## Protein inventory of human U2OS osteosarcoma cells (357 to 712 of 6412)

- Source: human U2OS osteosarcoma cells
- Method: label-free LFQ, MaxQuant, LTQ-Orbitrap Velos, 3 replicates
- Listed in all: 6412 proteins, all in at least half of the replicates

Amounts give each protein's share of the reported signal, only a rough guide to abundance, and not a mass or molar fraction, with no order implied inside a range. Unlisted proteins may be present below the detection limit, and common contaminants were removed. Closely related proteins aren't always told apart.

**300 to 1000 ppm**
- ABHD14B
- ABLIM1
- ACAA2
- ACADVL
- ACTR3
- AGPS
- AIFM1
- AIMP1
- AK1
- AK2
- ALCAM
- ALDH7A1
- ALYREF
- ANP32A
- ANXA11
- AP1B1
- AP1M1
- APEX1
- APMAP
- APOBEC3B
- ARCN1
- ARMT1
- ARPC2
- ARPC4
- ARPC5
- ASPHD2
- ASS1
- ATIC
- ATL3
- ATP1A1
- ATP5F1C
- ATP5PB
- BAG3
- BANF1
- BCCIP
- BLVRB
- BOP1
- BTF3
- BUB3
- BZW1
- CAD
- CALD1
- CAPN1
- CAPNS1
- CAPRIN1
- CARS1
- CBX3
- CCAR2
- CCDC50
- CD2AP
- CEBPZ
- CHD4
- CKAP4
- CKAP5
- CKS2
- COL12A1
- COPB1
- COPG1
- COPS2
- COPZ1
- CORO1C
- COTL1
- CPOX
- CRABP2
- CRKL
- CSDE1
- CSRP1
- CTNNA1
- CTPS1
- CTTN
- CYC1
- CYFIP1
- DAD1
- DBI
- DCTN1
- DDOST
- DDT/DDTL
- DDX18
- DDX39A
- DDX42
- DDX47
- DHRS2
- DIS3
- DNAJA2
- DPYSL2
- DPYSL3
- DST
- DSTN
- DYNC1I2
- ECHS1
- EFHD2
- EHD1
- EHD4
- EIF1
- EIF3K
- EIF3M
- EIF4A3
- EIF4B
- EIF4H
- EIF5
- EIF5B
- EIF6
- ELOB
- ELOC
- EPHX1
- ERP29
- ESD
- ETFB
- FABP5
- FARSA
- FARSB
- FDXR
- FERMT2
- FH
- FHL2
- FUBP1
- FXR1
- GALNT2
- GAR1
- GBE1
- GFUS
- GLRX3
- GLUD1
- GPD2
- GRHPR
- GRPEL1
- GSPT1
- GSTP1
- H2BC4/H2BC14
- H3-7
- H3C15/H3-4/H3-5
- HADHB
- HARS1
- HK1
- HMGB2
- HNRNPA2B1
- HNRNPAB
- HNRNPD
- HNRNPH2
- HNRNPH3
- HNRNPUL2
- HUWE1
- IDE
- IDH3B
- IFI16
- IFT25
- IGF2R
- ILK
- IMMT
- IMUP
- IPO5
- IQGAP3
- KHSRP
- KPNA1
- KPNA4
- KRT18
- KTN1
- LARP1
- LARS1
- LIMA1
- LMAN2
- LMCD1
- LRP1
- LRPAP1
- LSM4
- LTA4H
- MAGEC1
- MAGED2
- MAOA
- MAP1A
- MAP4
- MAPRE1
- MARS1
- MCM3
- MCM5
- MDH2
- MEMO1
- MSH2
- MSH6
- MT-CO2
- MTHFD2
- MYO1B
- MYO1C
- MYO6
- NAA10
- NAA15
- NAMPT
- NANS
- NAT10
- NAXE
- NCAPD2
- NDRG1
- NDUFA5
- NDUFA9
- NHERF1
- NIFK
- NIPSNAP1
- NOP56
- NOP58
- NRDC
- NSF
- NUCB2
- NUDCD1
- NUDT5
- NUMA1
- NUP205
- NUP62
- NUP93
- NUTF2
- OAT
- OPA1
- P4HA2
- PALLD
- PALS2
- PAPSS1
- PAPSS2
- PBDC1
- PCBP1
- PDCD11
- PDCD6IP
- PDLIM4
- PDLIM7
- PGD
- PGM1
- PHB1
- PLK1
- PLRG1
- PLS3
- PLXNB2
- PNP
- PNPO
- POR
- PPM1G
- PPP2CB
- PPP2R2A
- PPP6R3
- PPT1
- PRDX3
- PRDX5
- PREP
- PRPF19
- PSAP
- PSMA1
- PSMA4
- PSMB7
- PSMC1
- PSMC5
- PSMC6
- PSMD12
- PSMD14
- PSMD6
- PSMD8
- PSME1
- PSME3
- PTBP1
- PYGB
- PYGL
- RAB10
- RAB14
- RAB1A
- RANBP1
- RANBP2
- RANGAP1
- RBBP4
- RBM14
- RBM25
- RBMX
- RCN3
- ROCK2
- RP11-49N14.8-004
- RPL15
- RPL18
- RPL27
- RPL27A
- RPL31
- RPL36
- RPL5
- RPLP0/RPLP0P6
- RPS12
- RPS13
- RPS14
- RPS18
- RPS19
- RPS25
- RRBP1
- RRM1
- RUVBL2
- S100A10
- SCARB2
- SEC61B
- SEPTIN11
- SEPTIN2
- SEPTIN7
- SF3A1
- SF3A3
- SF3B1
- SF3B3
- SLC25A3
- SLC25A6
- SLC3A2
- SMC1A
- SMC2
- SMCHD1
- SNRPB
- SNRPC
- SPCS1
- SPCS2
- SRM
- SRP54
- SRP68
- SRP72
- SRSF10
- SSRP1
- STMN1
- STT3B
- SUB1
- SUCLG2
- TBCB
- TCERG1
- THRAP3
- TMED5
- TMEM43
- TOMM34
- TOMM40
- TOMM70
- TOP2A
- TRAP1
- TRIM28
- TSN
- TUBA1A
- TXLNA
- TXNL1
- TYMS
- UAP1
- UBA6
- UBE2K
- UBE2L3
- UBE2V1
- UBR4
- UBTF
- UGDH
- UGP2
- UPF1
- UQCRC1
- UQCRC2
- USO1
- USP14
- USP7
- UTP20
- VPS29
- WARS1
- WDR12
- XPNPEP1
- XPO5
- YWHAB
- YWHAH